CTHT_0020790 – tRNA (adenine(58)-N(1))-methyltransferase non-catalytic subunit TRM6 in Chaetomium thermophilum [G0S3F1]

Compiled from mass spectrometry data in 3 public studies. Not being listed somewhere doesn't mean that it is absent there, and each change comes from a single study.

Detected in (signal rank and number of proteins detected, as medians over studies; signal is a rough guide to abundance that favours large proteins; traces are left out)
mycelium	rank 1500 of 3700 (1 study)
cultured cells	rank 2200 of 5000 (1 study)

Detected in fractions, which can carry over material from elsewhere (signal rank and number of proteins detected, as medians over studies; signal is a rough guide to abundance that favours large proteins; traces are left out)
cultured cells, high-molecular-weight SEC fractions	rank 650 of 3000 (1 study)